## Clostridioides difficile Peptidase, M19 family (CD630_35700)

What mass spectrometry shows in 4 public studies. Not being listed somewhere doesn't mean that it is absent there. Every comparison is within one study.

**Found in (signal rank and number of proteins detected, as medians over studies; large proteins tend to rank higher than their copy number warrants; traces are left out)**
  cultured cells — #360 of 1600 (3 studies, 340 to 860)
  cultured cells (Clostridioides difficile with Agathobacter rectalis) — #500 of 1700 (1 study)

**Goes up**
  co-culture with Agathobacter rectalis vs mono-culture — Clostridioides difficile 630 grown anaerobically in mGAM medium — 2.1× (n=4)

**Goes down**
  spores vs vegetative cells — spores of Clostridioides difficile 630 vs vegetative cells of Clostridioides difficile 630 grown in culture — 3.1× (n=3)